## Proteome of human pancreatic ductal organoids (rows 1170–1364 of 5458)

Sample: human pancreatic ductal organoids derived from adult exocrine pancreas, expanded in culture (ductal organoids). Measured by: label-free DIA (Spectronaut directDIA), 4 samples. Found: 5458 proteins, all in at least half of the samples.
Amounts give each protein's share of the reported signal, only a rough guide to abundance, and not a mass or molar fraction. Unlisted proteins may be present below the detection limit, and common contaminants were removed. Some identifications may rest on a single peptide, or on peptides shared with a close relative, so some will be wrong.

Gene	Share (%)
WASF2	0.014
PRKAR2A	0.014
RAB35	0.014
RSL1D1	0.014
MGST3	0.014
ZMPSTE24	0.014
MTAP	0.014
NUP93	0.014
SGTA	0.014
CAPN5	0.014
CTSB	0.014
DNM1L	0.014
SHB	0.014
RPS16	0.014
MIA3	0.014
AACS	0.014
JPT1	0.014
TIMM44	0.014
EMC2	0.014
RPL34	0.014
PRMT5	0.014
TPR	0.014
TRA2B	0.014
DLG1	0.014
PSMD9	0.014
DPP3	0.014
FAM3B	0.014
ENO2	0.014
GNAI2	0.014
IER3IP1	0.014
SPR	0.014
DDX6	0.014
IVD	0.014
MYL6B	0.014
SMIM20	0.014
ITGA2	0.014
BUB1B	0.014
F11R	0.014
PGRMC1	0.014
PYCR2	0.014
TMED3	0.014
MRPL41	0.014
EIF3H	0.014
OTUB1	0.014
PMVK	0.014
EML2	0.014
SPINT2	0.014
ACTBL2	0.014
HINT2	0.014
NIT2	0.014
BDH1	0.014
SRSF6	0.014
BCLAF1	0.014
SNRNP40	0.014
PLXNA2	0.014
IST1	0.013
NOLC1	0.013
MRPS23	0.013
ITGB1	0.013
CPOX	0.013
CPSF7	0.013
GSTK1	0.013
BACC1	0.013
MAPRE2	0.013
MCCC1	0.013
SYAP1	0.013
LUC7L2	0.013
SEC61A1	0.013
DCTD	0.013
SLFN5	0.013
WDR77	0.013
HSDL2	0.013
RFC4	0.013
MTHFD2	0.013
ABHD14B	0.013
PLPBP	0.013
JAK1	0.013
SUCLA2	0.013
GOLGA3	0.013
PAK1	0.013
PSMD3	0.013
PC	0.013
SLC6A6	0.013
SEPTIN11	0.013
CD47	0.013
KYAT3	0.013
MCM3	0.013
MAT2B	0.013
UNC45A	0.013
CDV3	0.013
DDX5	0.013
RAB27B	0.013
MIEN1	0.013
C11orf98	0.013
CLU	0.013
SPCS2	0.013
TOMM40	0.013
ATAD1	0.013
CAPRIN1	0.013
ATP11B	0.013
NEDD8	0.013
TMEM205	0.013
KLC1	0.013
SRSF2	0.013
ACOT1	0.013
USP7	0.013
BANF1	0.013
XPO1	0.013
TES	0.013
NSFL1C	0.013
CORO1C	0.013
MYO5C	0.013
MTPN	0.013
CAPZA2	0.013
BIN1	0.013
SCRIB	0.013
HIBCH	0.013
NDUFA7	0.013
B2M	0.013
ASAH1	0.013
CHMP1B	0.013
LYPLA2	0.013
ECHDC1	0.013
DTYMK	0.013
CPSF3	0.013
MRPS34	0.013
PMPCB	0.013
CD2AP	0.013
ALG5	0.013
GSTA1	0.013
DCTPP1	0.013
GRHPR	0.013
FKBP5	0.013
ITPRID2	0.013
PNPT1	0.013
RAB3D	0.013
HGD	0.013
CHDH	0.013
OCIAD2	0.013
GLOD4	0.013
ACOT9	0.013
FDFT1	0.013
NUDT5	0.013
MYO9B	0.013
CHMP2B	0.013
CHAF1B	0.013
DDX3X	0.013
RRP1	0.013
H2BC26	0.013
RAP1A	0.013
UGT8	0.013
GALNT4	0.013
ACTR1A	0.012
CDK5RAP3	0.012
GBE1	0.012
EIF4E	0.012
ST6GALNAC1	0.012
KIAA1217	0.012
MRPS17	0.012
PRPF19	0.012
RARS2	0.012
TMEM167A	0.012
COLGALT1	0.012
YRDC	0.012
IDH3G	0.012
HNRNPA1	0.012
CAPN6	0.012
PSMC6	0.012
AGK	0.012
GRPEL1	0.012
RAB21	0.012
SKIC8	0.012
SAP18	0.012
FKBP8	0.012
LARP1	0.012
PPP1CC	0.012
RHOG	0.012
ST7	0.012
ADD1	0.012
PAFAH1B2	0.012
AFG3L2	0.012
BRI3BP	0.012
PDCD4	0.012
TJP1	0.012
IMPA2	0.012
AIP	0.012
SLK	0.012
AKR7A2	0.012
ATL3	0.012
UBFD1	0.012
CERS2	0.012
POLR2H	0.012
SLC25A20	0.012
MT-ATP8	0.012
RABGAP1	0.012